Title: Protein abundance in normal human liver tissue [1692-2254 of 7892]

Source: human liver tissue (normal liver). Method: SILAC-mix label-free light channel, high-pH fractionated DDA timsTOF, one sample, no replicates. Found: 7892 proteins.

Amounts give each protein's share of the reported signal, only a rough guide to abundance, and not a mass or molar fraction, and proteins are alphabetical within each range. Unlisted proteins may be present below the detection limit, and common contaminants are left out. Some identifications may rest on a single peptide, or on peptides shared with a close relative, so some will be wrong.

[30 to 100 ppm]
gene	protein name
ABCB11	Bile salt export pump
ABCB7	Iron-sulfur clusters transporter ABCB7, mitochondrial
ABCF2	ATP-binding cassette sub-family F member 2
ABRAXAS2	BRISC complex subunit Abraxas 2
ACADL	Long-chain specific acyl-CoA dehydrogenase, mitochondrial
ACOT12	Acetyl-coenzyme A thioesterase
ACOX3	Peroxisomal acyl-coenzyme A oxidase 3
ACP1	Low molecular weight phosphotyrosine protein phosphatase
ACY3	N-acyl-aromatic-L-amino acid amidohydrolase (carboxylate-forming)
ADSS2	Adenylosuccinate synthetase isozyme 2
AGPAT3	1-acyl-sn-glycerol-3-phosphate acyltransferase gamma
AGPS	Alkyldihydroxyacetonephosphate synthase, peroxisomal
AIF1	Allograft inflammatory factor 1
AIP	AH receptor-interacting protein
AKAP9	A-kinase anchor protein 9
ALDH18A1	Delta-1-pyrroline-5-carboxylate synthase
AMPD2	AMP deaminase 2
ANG	Angiogenin
ANK3	Ankyrin-3
ANO6	Anoctamin-6
ANXA13	Annexin A13
AOC3	Amine oxidase [copper-containing] 3
AP3M1	AP-3 complex subunit mu-1
APPL1	DCC-interacting protein 13-alpha
ARFGAP2	ADP-ribosylation factor GTPase-activating protein 2
ARFGEF1	Brefeldin A-inhibited guanine nucleotide-exchange protein 1
ARFGEF2	Brefeldin A-inhibited guanine nucleotide-exchange protein 2
ARHGAP1	Rho GTPase-activating protein 1
ARHGAP25	Rho GTPase-activating protein 25
ARHGAP35	Rho GTPase-activating protein 35
ARHGEF12	Rho guanine nucleotide exchange factor 12
ARHGEF7	Rho guanine nucleotide exchange factor 7
ARL1	ADP-ribosylation factor-like protein 1
ARL3	ADP-ribosylation factor-like protein 3
ARL8A	ADP-ribosylation factor-like protein 8A
ARRB1	Beta-arrestin-1
AS3MT	Arsenite methyltransferase
ATAD3A	ATPase family AAA domain-containing protein 3A
ATL2	Atlastin-2
ATL3	Atlastin-3
ATP11C	Phospholipid-transporting ATPase IG
ATP13A1	Endoplasmic reticulum transmembrane helix translocase
ATP1A2	Sodium/potassium-transporting ATPase subunit alpha-2
ATP2B4	Plasma membrane calcium-transporting ATPase 4
ATP5IF1	ATPase inhibitor, mitochondrial
ATP6V0D1	V-type proton ATPase subunit d 1
ATP6V1C1	V-type proton ATPase subunit C 1
ATXN10	Ataxin-10
AUH	Methylglutaconyl-CoA hydratase, mitochondrial
BAG5	BAG family molecular chaperone regulator 5
BAIAP2	BAR/IMD domain-containing adapter protein 2
BCKDK	Branched-chain alpha-ketoacid dehydrogenase kinase
BCL2L13	Bcl-2-like protein 13
BIN1	Myc box-dependent-interacting protein 1
BLMH	Bleomycin hydrolase
BPGM	Bisphosphoglycerate mutase
BSG	Basigin
C1QC	Complement C1q subcomponent subunit C
C2	Complement C2
C4BPB	C4b-binding protein beta chain
CA5A	Carbonic anhydrase 5A, mitochondrial
CAB39	Calcium-binding protein 39
CACNA2D1	Voltage-dependent calcium channel subunit alpha-2/delta-1
CALU	Calumenin
CAPN5	Calpain-5
CAPRIN1	Caprin-1
CAVIN2	Caveolae-associated protein 2
CCAR1	Cell division cycle and apoptosis regulator protein 1
CD163	Scavenger receptor cysteine-rich type 1 protein M130
CD36	Platelet glycoprotein 4
CD47	Leukocyte surface antigen CD47
CD9	CD9 antigen
CDH1	Cadherin-1
CENPV	Centromere protein V
CETN2	Centrin-2
CFHR1	Complement factor H-related protein 1
CFHR2	Complement factor H-related protein 2
CFHR5	Complement factor H-related protein 5
CHMP2A	Charged multivesicular body protein 2a
CHORDC1	Cysteine and histidine-rich domain-containing protein 1
CLC	Galectin-10
CLIC2	Chloride intracellular channel protein 2
CLINT1	Clathrin interactor 1
CNN1	Calponin-1
CNN2	Calponin-2
CNN3	Calponin-3
CNOT1	CCR4-NOT transcription complex subunit 1
COL12A1	Collagen alpha-1(XII) chain
COL3A1	Collagen alpha-1(III) chain
COL6A6	Collagen alpha-6(VI) chain
COMMD9	COMM domain-containing protein 9
COPS2	COP9 signalosome complex subunit 2
COPZ1	Coatomer subunit zeta-1
COQ10B	Coenzyme Q-binding protein COQ10 homolog B, mitochondrial
COQ3	Ubiquinone biosynthesis O-methyltransferase, mitochondrial
CORO7	Coronin-7
CPNE1	Copine-1
CPQ	Carboxypeptidase Q
CPVL	Probable serine carboxypeptidase CPVL
CRKL	Crk-like protein
CSNK2A1	Casein kinase II subunit alpha
CSRP2	Cysteine and glycine-rich protein 2
CTBP1	C-terminal-binding protein 1
CTSH	Pro-cathepsin H
CUL2	Cullin-2
CUL4A	Cullin-4A
CUL5	Cullin-5
CYP39A1	24-hydroxycholesterol 7-alpha-hydroxylase
CYP3A7	Cytochrome P450 3A7
CYP4F11	Cytochrome P450 4F11
CYP4F12	Cytochrome P450 4F12
CYRIB	CYFIP-related Rac1 interactor B
DAB2IP	Disabled homolog 2-interacting protein
DAG1	Dystroglycan 1
DDX23	Probable ATP-dependent RNA helicase DDX23
DDX3X	ATP-dependent RNA helicase DDX3X
DDX46	Probable ATP-dependent RNA helicase DDX46
DDX6	Probable ATP-dependent RNA helicase DDX6
DDX60	Probable ATP-dependent RNA helicase DDX60
DENR	Density-regulated protein
DERA	Deoxyribose-phosphate aldolase
DES	Desmin
DHCR7	7-dehydrocholesterol reductase
DHFR	Dihydrofolate reductase
DHRS3	Short-chain dehydrogenase/reductase 3
DHX36	ATP-dependent DNA/RNA helicase DHX36
DIAPH2	Protein diaphanous homolog 2
DIS3	Exosome complex exonuclease RRP44
DLG1	Disks large homolog 1
DMD	Dystrophin
DNAJA3	DnaJ homolog subfamily A member 3, mitochondrial
DOCK2	Dedicator of cytokinesis protein 2
DPM1	Dolichol-phosphate mannosyltransferase subunit 1
DPP4	Dipeptidyl peptidase 4
DUS3L	tRNA-dihydrouridine(47) synthase [NAD(P)(+)]-like
DYNC1LI1	Cytoplasmic dynein 1 light intermediate chain 1
DYNLL2	Dynein light chain 2, cytoplasmic
ECHDC2	Enoyl-CoA hydratase domain-containing protein 2, mitochondrial
EDC4	Enhancer of mRNA-decapping protein 4
EDF1	Endothelial differentiation-related factor 1
EEF1B2	Elongation factor 1-beta
EFHD1	EF-hand domain-containing protein D1
EGFR	Epidermal growth factor receptor
EIF1	Eukaryotic translation initiation factor 1
EIF2AK2	Interferon-induced, double-stranded RNA-activated protein kinase
EIF2B1	Translation initiation factor eIF2B subunit alpha
EIF2B3	Translation initiation factor eIF2B subunit gamma
EIF3E	Eukaryotic translation initiation factor 3 subunit E
EIF3F	Eukaryotic translation initiation factor 3 subunit F
EIF3G	Eukaryotic translation initiation factor 3 subunit G
EIF3I	Eukaryotic translation initiation factor 3 subunit I
EIF4A2	Eukaryotic initiation factor 4A-II
EIF4B	Eukaryotic translation initiation factor 4B
ELOB	Elongin-B
ELOC	Elongin-C
EMILIN1	EMILIN-1
ENO2	Gamma-enolase
ENPP1	Ectonucleotide pyrophosphatase/phosphodiesterase family member 1
EPB41L3	Band 4.1-like protein 3
EPN1	Epsin-1
EPPK1	Epiplakin
EPS15L1	Epidermal growth factor receptor substrate 15-like 1
EPS8L2	Epidermal growth factor receptor kinase substrate 8-like protein 2
ERC1	ELKS/Rab6-interacting/CAST family member 1
ETHE1	Persulfide dioxygenase ETHE1, mitochondrial
F11R	Junctional adhesion molecule A
FABP5	Fatty acid-binding protein 5
FAM107B	Protein FAM107B
FAM136A	Protein FAM136A
FBLN2	Fibulin-2
FCGRT	IgG receptor FcRn large subunit p51
FDFT1	Squalene synthase
FGD4	FYVE, RhoGEF and PH domain-containing protein 4
FHL2	Four and a half LIM domains protein 2
FKBP11	Peptidyl-prolyl cis-trans isomerase FKBP11
FKBP2	Peptidyl-prolyl cis-trans isomerase FKBP2
FKBP8	Peptidyl-prolyl cis-trans isomerase FKBP8
FLII	Protein flightless-1 homolog
FNDC3A	Fibronectin type-III domain-containing protein 3A
FUBP3	Far upstream element-binding protein 3
FUOM	Fucose mutarotase
FXR1	RNA-binding protein FXR1
FYCO1	FYVE and coiled-coil domain-containing protein 1
G3BP2	Ras GTPase-activating protein-binding protein 2
GAK	Cyclin-G-associated kinase
GALK2	N-acetylgalactosamine kinase
GAR1	H/ACA ribonucleoprotein complex subunit 1
GAS2	Growth arrest-specific protein 2
GBA3	Cytosolic beta-glucosidase
GBF1	Golgi-specific brefeldin A-resistance guanine nucleotide exchange factor 1
GCAT	2-amino-3-ketobutyrate coenzyme A ligase, mitochondrial
GET3	ATPase GET3
GFUS	GDP-L-fucose synthase
GIMAP4	GTPase IMAP family member 4
GLA	Alpha-galactosidase A
GLRX3	Glutaredoxin-3
GLYATL1	Glycine N-acyltransferase-like protein 1
GMPPB	Mannose-1-phosphate guanylyltransferase catalytic subunit beta
GMPR2	GMP reductase 2
GNA11	Guanine nucleotide-binding protein subunit alpha-11
GOLGA4	Golgin subfamily A member 4
GORASP2	Golgi reassembly-stacking protein 2
GPAM	Glycerol-3-phosphate acyltransferase 1, mitochondrial
GSTA5	Glutathione S-transferase A5
GSTM2	Glutathione S-transferase Mu 2
GTF2F2	General transcription factor IIF subunit 2
H2AZ1	Histone H2A.Z
HABP2	Factor VII-activating protease
HCFC1	Host cell factor 1
HCLS1	Hematopoietic lineage cell-specific protein
HERC4	Probable E3 ubiquitin-protein ligase HERC4
HEXB	Beta-hexosaminidase subunit beta
HIP1	Huntingtin-interacting protein 1
HKDC1	Hexokinase HKDC1
HM13	Signal peptide peptidase
HMBS	Porphobilinogen deaminase
HMGA1	High mobility group protein HMG-I/HMG-Y
HNRNPA0	Heterogeneous nuclear ribonucleoprotein A0
HNRNPH3	Heterogeneous nuclear ribonucleoprotein H3
HOGA1	4-hydroxy-2-oxoglutarate aldolase, mitochondrial
HOOK1	Protein Hook homolog 1
HOOK3	Protein Hook homolog 3
HSPA2	Heat shock-related 70 kDa protein 2
HSPA4L	Heat shock 70 kDa protein 4L
HSPH1	Heat shock protein 105 kDa
HYI	Putative hydroxypyruvate isomerase
ICAM1	Intercellular adhesion molecule 1
IDH3A	Isocitrate dehydrogenase [NAD] subunit alpha, mitochondrial
IDH3B	Isocitrate dehydrogenase [NAD] subunit beta, mitochondrial
IGHV3-7	Immunoglobulin heavy variable 3-7
IGKV2-28	Immunoglobulin kappa variable 2-28
IPO7	Importin-7
IPO9	Importin-9
ITGA5	Integrin alpha-5
ITGAV	Integrin alpha-V
ITGB3	Integrin beta-3
ITSN1	Intersectin-1
IYD	Iodotyrosine deiodinase 1
KDSR	3-ketodihydrosphingosine reductase
KIAA1217	Sickle tail protein homolog
KIF13B	Kinesin-like protein KIF13B
KLC4	Kinesin light chain 4
KPNA1	Importin subunit alpha-5
KPNA6	Importin subunit alpha-7
KRR1	KRR1 small subunit processome component homolog
KYAT3	Kynurenine--oxoglutarate transaminase 3
LARP1	La-related protein 1
LBP	Lipopolysaccharide-binding protein
LBR	Delta(14)-sterol reductase LBR
LGALS3	Galectin-3
LIMA1	LIM domain and actin-binding protein 1
LIPA	Lysosomal acid lipase/cholesteryl ester hydrolase
LMO7	LIM domain only protein 7
LMTK2	Serine/threonine-protein kinase LMTK2
LNPK	Endoplasmic reticulum junction formation protein lunapark
LONP2	Lon protease homolog 2, peroxisomal
LPCAT3	Lysophospholipid acyltransferase 5
LPIN2	Phosphatidate phosphatase LPIN2
LRPAP1	Alpha-2-macroglobulin receptor-associated protein
LSM7	U6 snRNA-associated Sm-like protein LSm7
LSP1	Lymphocyte-specific protein 1
LTBP1	Latent-transforming growth factor beta-binding protein 1
LYN	Tyrosine-protein kinase Lyn
MACROH2A2	Core histone macro-H2A.2
MAIP1	m-AAA protease-interacting protein 1, mitochondrial
MAP2K2	Dual specificity mitogen-activated protein kinase kinase 2
MAPK14	Mitogen-activated protein kinase 14
MAPK1IP1L	MAPK-interacting and spindle-stabilizing protein-like
MAPRE2	Microtubule-associated protein RP/EB family member 2
MARCKS	Myristoylated alanine-rich C-kinase substrate
MAT2B	Methionine adenosyltransferase 2 subunit beta
MBNL1	Muscleblind-like protein 1
MCEE	Methylmalonyl-CoA epimerase, mitochondrial
MCTS1	Malignant T-cell-amplified sequence 1
ME2	NAD-dependent malic enzyme, mitochondrial
MESD	LRP chaperone MESD
MFN2	Mitofusin-2
MGLL	Monoglyceride lipase
MGMT	Methylated-DNA--protein-cysteine methyltransferase
MLH1	DNA mismatch repair protein Mlh1
MME	Neprilysin
MOB1A	MOB kinase activator 1A
MPHOSPH10	U3 small nucleolar ribonucleoprotein protein MPP10
MPP1	55 kDa erythrocyte membrane protein
MPRIP	Myosin phosphatase Rho-interacting protein
MRE11	Double-strand break repair protein MRE11
MRPL12	Large ribosomal subunit protein bL12m
MSMO1	Methylsterol monooxygenase 1
MSRA	Mitochondrial peptide methionine sulfoxide reductase
MT1G	Metallothionein-1G
MTREX	Exosome RNA helicase MTR4
MTX1	Metaxin-1
MYO1F	Unconventional myosin-If
MYO9B	Unconventional myosin-IXb
MYOF	Myoferlin
NAAA	N-acylethanolamine-hydrolyzing acid amidase
NAGS	N-acetylglutamate synthase, mitochondrial
NAP1L1	Nucleosome assembly protein 1-like 1
NAPG	Gamma-soluble NSF attachment protein
NASP	Nuclear autoantigenic sperm protein
NBAS	NBAS subunit of NRZ tethering complex
NCF1	Neutrophil cytosol factor 1
NCLN	BOS complex subunit NCLN
NDRG1	Protein NDRG1
NDUFA10	NADH dehydrogenase [ubiquinone] 1 alpha subcomplex subunit 10, mitochondrial
NDUFA11	NADH dehydrogenase [ubiquinone] 1 alpha subcomplex subunit 11
NDUFA5	NADH dehydrogenase [ubiquinone] 1 alpha subcomplex subunit 5
NDUFA6	NADH dehydrogenase [ubiquinone] 1 alpha subcomplex subunit 6
NDUFA7	NADH dehydrogenase [ubiquinone] 1 alpha subcomplex subunit 7
NDUFB7	NADH dehydrogenase [ubiquinone] 1 beta subcomplex subunit 7
NEK9	Serine/threonine-protein kinase Nek9
NENF	Neudesin
NFIA	Nuclear factor 1 A-type
NFKB1	Nuclear factor NF-kappa-B p105 subunit
NFS1	Cysteine desulfurase
NIBAN1	Protein Niban 1
NIBAN2	Protein Niban 2
NIF3L1	NIF3-like protein 1
NIT1	Deaminated glutathione amidase
NMT1	Glycylpeptide N-tetradecanoyltransferase 1
NOP2	28S rRNA (cytosine(4447)-C(5))-methyltransferase
NOTUM	Palmitoleoyl-protein carboxylesterase NOTUM
NPLOC4	Nuclear protein localization protein 4 homolog
NSUN2	RNA cytosine C(5)-methyltransferase NSUN2
NUBP1	Cytosolic Fe-S cluster assembly factor NUBP1
NUCB2	Nucleobindin-2
NUCKS1	Nuclear ubiquitous casein and cyclin-dependent kinase substrate 1
NUDT6	Nucleoside diphosphate-linked moiety X motif 6
NUDT9	ADP-ribose pyrophosphatase, mitochondrial
NUP153	Nuclear pore complex protein Nup153
NUP205	Nuclear pore complex protein Nup205
NUP98	Nuclear pore complex protein Nup98-Nup96
NUTF2	Nuclear transport factor 2
OAT	Ornithine aminotransferase, mitochondrial
OGA	Protein O-GlcNAcase
OGT	UDP-N-acetylglucosamine--peptide N-acetylglucosaminyltransferase 110 kDa subunit
OLFM4	Olfactomedin-4
OLFML1	Olfactomedin-like protein 1
OPLAH	5-oxoprolinase
OSTF1	Osteoclast-stimulating factor 1
OTUB1	Ubiquitin thioesterase OTUB1
PADI4	Protein-arginine deiminase type-4
PALMD	Palmdelphin
PARP9	Protein mono-ADP-ribosyltransferase PARP9
PBDC1	Protein PBDC1
PCBD1	Pterin-4-alpha-carbinolamine dehydratase
PDCD11	Protein RRP5 homolog
PDCD5	Programmed cell death protein 5
PDLIM7	PDZ and LIM domain protein 7
PDS5A	Sister chromatid cohesion protein PDS5 homolog A
PEPD	Xaa-Pro dipeptidase
PEX14	Peroxisomal membrane protein PEX14
PFDN6	Prefoldin subunit 6
PFKFB1	6-phosphofructo-2-kinase/fructose-2,6-bisphosphatase 1
PGAM5	Serine/threonine-protein phosphatase PGAM5, mitochondrial
PGLYRP2	N-acetylmuramoyl-L-alanine amidase
PHKG2	Phosphorylase b kinase gamma catalytic chain, liver/testis isoform
PHYHD1	Phytanoyl-CoA dioxygenase domain-containing protein 1
PHYHIP	Phytanoyl-CoA hydroxylase-interacting protein
PHYKPL	5-phosphohydroxy-L-lysine phospho-lyase
PIK3AP1	Phosphoinositide 3-kinase adapter protein 1
PIN1	Peptidyl-prolyl cis-trans isomerase NIMA-interacting 1
PIP4K2A	Phosphatidylinositol 5-phosphate 4-kinase type-2 alpha
PITHD1	PITH domain-containing protein 1
PITPNA	Phosphatidylinositol transfer protein alpha isoform
PLA2G12B	Group XIIB secretory phospholipase A2-like protein
PLAA	Phospholipase A-2-activating protein
PLEKHA6	Pleckstrin homology domain-containing family A member 6
PLXNB2	Plexin-B2
PMM2	Phosphomannomutase 2
PMPCA	Mitochondrial-processing peptidase subunit alpha
PMPCB	Mitochondrial-processing peptidase subunit beta
PMVK	Phosphomevalonate kinase
PNN	Pinin
PNPT1	Polyribonucleotide nucleotidyltransferase 1, mitochondrial
POLDIP2	Polymerase delta-interacting protein 2
POLR2A	DNA-directed RNA polymerase II subunit RPB1
POLR2B	DNA-directed RNA polymerase II subunit RPB2
PPCS	Phosphopantothenate--cysteine ligase
PPP1R21	Protein phosphatase 1 regulatory subunit 21
PPP2R2A	Serine/threonine-protein phosphatase 2A 55 kDa regulatory subunit B alpha isoform
PPP2R5A	Serine/threonine-protein phosphatase 2A 56 kDa regulatory subunit alpha isoform
PPP2R5D	Serine/threonine-protein phosphatase 2A 56 kDa regulatory subunit delta isoform
PPP3CA	Protein phosphatase 3 catalytic subunit alpha
PPP5C	Serine/threonine-protein phosphatase 5
PRODH2	Hydroxyproline dehydrogenase
PRPF3	U4/U6 small nuclear ribonucleoprotein Prp3
PRPF31	U4/U6 small nuclear ribonucleoprotein Prp31
PRPS2	Ribose-phosphate pyrophosphokinase 2
PSMB9	Proteasome subunit beta type-9
PSMD9	26S proteasome non-ATPase regulatory subunit 9
PSME3	Proteasome activator complex subunit 3
PTP4A2	Protein tyrosine phosphatase type IVA 2
PTPN11	Tyrosine-protein phosphatase non-receptor type 11
PXN	Paxillin
PYGM	Glycogen phosphorylase, muscle form
PYM1	Partner of Y14 and mago
QKI	KH domain-containing RNA-binding protein QKI
QPRT	Nicotinate-nucleotide pyrophosphorylase [carboxylating]
RAB21	Ras-related protein Rab-21
RAB35	Ras-related protein Rab-35
RAB3GAP1	Rab3 GTPase-activating protein catalytic subunit
RAB3GAP2	Rab3 GTPase-activating protein non-catalytic subunit
RAB5B	Ras-related protein Rab-5B
RABGGTA	Geranylgeranyl transferase type-2 subunit alpha
RABL3	Rab-like protein 3
RABL6	Rab-like protein 6
RALA	Ras-related protein Ral-A
RAP1GDS1	Rap1 GTPase-GDP dissociation stimulator 1
RAP2B	Ras-related protein Rap-2b
RBKS	Ribokinase
RBM10	RNA-binding protein 10
RBM25	RNA-binding protein 25
RBM27	RNA-binding protein 27
RBP5	Retinol-binding protein 5
RECQL	ATP-dependent DNA helicase Q1
REXO2	Oligoribonuclease, mitochondrial
RFTN1	Raftlin
RHOG	Rho-related GTP-binding protein RhoG
RHOT2	Mitochondrial Rho GTPase 2
RIGI	Antiviral innate immune response receptor RIG-I
RIPOR2	Rho family-interacting cell polarization regulator 2
RMDN3	Regulator of microtubule dynamics protein 3
RNASET2	Ribonuclease T2
RPL30	Large ribosomal subunit protein eL30
RPL37A	Large ribosomal subunit protein eL43
RPS21	Small ribosomal subunit protein eS21
RPS27	Small ribosomal subunit protein eS27
RTCA	RNA 3'-terminal phosphate cyclase
RTN3	Reticulon-3
RUFY1	RUN and FYVE domain-containing protein 1
S100P	Protein S100-P
SART1	U4/U6.U5 tri-snRNP-associated protein 1
SCPEP1	Retinoid-inducible serine carboxypeptidase
SCRIB	Protein scribble homolog
SCYL1	N-terminal kinase-like protein
SDC1	Syndecan-1
SDS	L-serine dehydratase/L-threonine deaminase
SEC16A	Protein transport protein Sec16A
SEC23IP	SEC23-interacting protein
SEC24A	Protein transport protein Sec24A
SEPHS2	Selenide, water dikinase 2
SEPSECS	O-phosphoseryl-tRNA(Sec) selenium transferase
SEPTIN6	Septin-6
SERPINA4	Kallistatin
SERPINA5	Plasma serine protease inhibitor
SFXN5	Sideroflexin-5
SH3BGRL2	SH3 domain-binding glutamic acid-rich-like protein 2
SH3KBP1	SH3 domain-containing kinase-binding protein 1
SHPK	Sedoheptulokinase
SHTN1	Shootin-1
SIRT5	NAD-dependent protein deacylase sirtuin-5, mitochondrial
SLC22A1	Solute carrier family 22 member 1
SLC22A9	Organic anion transporter 7
SLC23A1	Solute carrier family 23 member 1
SLC25A15	Mitochondrial ornithine transporter 1
SLC38A4	Sodium-coupled neutral amino acid transporter 4
SLC39A14	Metal cation symporter ZIP14
SLC6A12	Sodium- and chloride-dependent betaine transporter
SMARCA2	SWI/SNF-related matrix-associated actin-dependent regulator of chromatin subfamily A member 2
SMARCA5	SWI/SNF-related matrix-associated actin-dependent regulator of chromatin subfamily A member 5
SMARCC2	SWI/SNF complex subunit SMARCC2
SMIM20	Small integral membrane protein 20
SMS	Spermine synthase
SMU1	WD40 repeat-containing protein SMU1
SNF8	Vacuolar-sorting protein SNF8
SNRNP70	U1 small nuclear ribonucleoprotein 70 kDa
SNRPA	U1 small nuclear ribonucleoprotein A
SNRPA1	U2 small nuclear ribonucleoprotein A'
SNW1	SNW domain-containing protein 1
SNX1	Sorting nexin-1
SNX12	Sorting nexin-12
SNX3	Sorting nexin-3
SNX9	Sorting nexin-9
SON	Protein SON
SPATS2L	SPATS2-like protein
SPCS3	Signal peptidase complex subunit 3
SPG7	Mitochondrial inner membrane m-AAA protease component paraplegin
SQSTM1	Sequestosome-1
SRP14	Signal recognition particle 14 kDa protein
SRP19	Signal recognition particle 19 kDa protein
SRP9	Signal recognition particle 9 kDa protein
SRSF2	Serine/arginine-rich splicing factor 2
SRSF4	Serine/arginine-rich splicing factor 4
SRSF7	Serine/arginine-rich splicing factor 7
SSR4	Translocon-associated protein subunit delta
SSRP1	FACT complex subunit SSRP1
STAT5B	Signal transducer and activator of transcription 5B
STBD1	Starch-binding domain-containing protein 1
STK10	Serine/threonine-protein kinase 10
STK24	Serine/threonine-protein kinase 24
STK4	Serine/threonine-protein kinase 4
STX12	Syntaxin-12
STX4	Syntaxin-4
SUGT1	Protein SGT1 homolog
SULT1B1	Sulfotransferase 1B1
SULT1E1	Sulfotransferase 1E1
SUMF2	Inactive C-alpha-formylglycine-generating enzyme 2
SUN2	SUN domain-containing protein 2
SUPT6H	Transcription elongation factor SPT6
TACO1	Translational activator of cytochrome c oxidase 1
TAOK3	Serine/threonine-protein kinase TAO3
TBCB	Tubulin-folding cofactor B
TCEA1	Transcription elongation factor A protein 1
TCERG1	Transcription elongation regulator 1
TES	Testin
TIMM8A	Mitochondrial import inner membrane translocase subunit Tim8 A
TMBIM6	Bax inhibitor 1
TMED4	Transmembrane emp24 domain-containing protein 4
TMED7	Transmembrane emp24 domain-containing protein 7
TMEM120A	Transmembrane protein 120A
TMEM43	Transmembrane protein 43
TMOD1	Tropomodulin-1
TMPO	Lamina-associated polypeptide 2, isoforms beta/gamma
TMSB10	Thymosin beta-10
TMX1	Thioredoxin-related transmembrane protein 1
TNS2	Tensin-2
TNS3	Tensin-3
TOMM22	Mitochondrial import receptor subunit TOM22 homolog
TPD52	Tumor protein D52
TPP1	Tripeptidyl-peptidase 1
TRMT10C	tRNA methyltransferase 10 homolog C
TRMT5	tRNA (guanine(37)-N(1))-methyltransferase
TSFM	Elongation factor Ts, mitochondrial
TSNAX	Translin-associated protein X
TTLL12	Tubulin--tyrosine ligase-like protein 12
TTPA	Alpha-tocopherol transfer protein
TWF2	Twinfilin-2
TXNRD1	Thioredoxin reductase 1, cytoplasmic
U2SURP	U2 snRNP-associated SURP motif-containing protein
UACA	Uveal autoantigen with coiled-coil domains and ankyrin repeats
UAP1	UDP-N-acetylhexosamine pyrophosphorylase
UBA3	NEDD8-activating enzyme E1 catalytic subunit
UBE2M	NEDD8-conjugating enzyme Ubc12
UBE3A	Ubiquitin-protein ligase E3A
UBE4A	Ubiquitin conjugation factor E4 A
UBQLN1	Ubiquilin-1
UBTF	Nucleolar transcription factor 1
UCHL5	Ubiquitin carboxyl-terminal hydrolase isozyme L5
UFSP2	Ufm1-specific protease 2
UGT1A1	UDP-glucuronosyltransferase 1A1
UGT1A6	UDP-glucuronosyltransferase 1A6
UGT1A9	UDP-glucuronosyltransferase 1A9
UNC45A	Protein unc-45 homolog A
USP24	Ubiquitin carboxyl-terminal hydrolase 24
USP34	Ubiquitin carboxyl-terminal hydrolase 34
VAC14	Protein VAC14 homolog
VASP	Vasodilator-stimulated phosphoprotein
VAV2	Guanine nucleotide exchange factor VAV2
VPS13A	Intermembrane lipid transfer protein VPS13A
VPS26A	Vacuolar protein sorting-associated protein 26A
VPS33B	Vacuolar protein sorting-associated protein 33B
VPS35L	VPS35 endosomal protein-sorting factor-like
VPS36	Vacuolar protein-sorting-associated protein 36
VSNL1	Visinin-like protein 1
WASF2	Actin-binding protein WASF2
XRN2	5'-3' exoribonuclease 2
YTHDF3	YTH domain-containing family protein 3
ZC3HAV1	Zinc finger CCCH-type antiviral protein 1
ZFR	Zinc finger RNA-binding protein
ZMPSTE24	CAAX prenyl protease 1 homolog
ZW10	Centromere/kinetochore protein zw10 homolog
ZYX	Zyxin